Title: Rattus norvegicus Ubxn7 (UBX domain-containing protein 7)

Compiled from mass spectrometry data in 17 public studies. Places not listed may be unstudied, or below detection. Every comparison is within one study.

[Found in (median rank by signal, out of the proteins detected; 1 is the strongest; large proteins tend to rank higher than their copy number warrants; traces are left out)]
* cultured neuronal cells  #1200 of 6300 (1 study)
* PC12 cells  #1600 of 3900 (1 study)
* spermatids  #1800 of 4200 (1 study)
* Sertoli cells  #1800 of 4400 (1 study)
* submandibular gland  #2000 of 4700 (1 study)
* INS-1 cells  #2100 of 5000 (1 study)
* spermatocytes  #2500 of 4300 (1 study)
* astrocytes  #2300 of 3700 (1 study)
* RCS cells  #2300 of 3400 (1 study)
* testis  #2900 of 5600 (1 study)
* cortical neurons  #2700 of 4700 (1 study)
* neurointermediate lobe of pituitary  #3500 of 7800 (1 study)
* kidney  #3400 of 7300 (3 studies, 2600 to 3800)
* spinal cord  #3400 of 7100 (1 study)
* prostate  #2600 of 3900 (1 study)
* lung  #3000 of 5100 (1 study)
* INS-1E cells  #4500 of 10000 (1 study)
* hippocampus  #4600 of 8500 (2 studies, 3800 to 5300)

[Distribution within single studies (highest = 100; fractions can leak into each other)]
* fractions of INS-1E cells: cytoplasm 100, whole 59, nucleus 52, membranes 30

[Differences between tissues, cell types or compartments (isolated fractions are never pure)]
* Rattus norvegicus INS-1E cells; membrane fraction vs total lysate: 2.2× lower (n=3)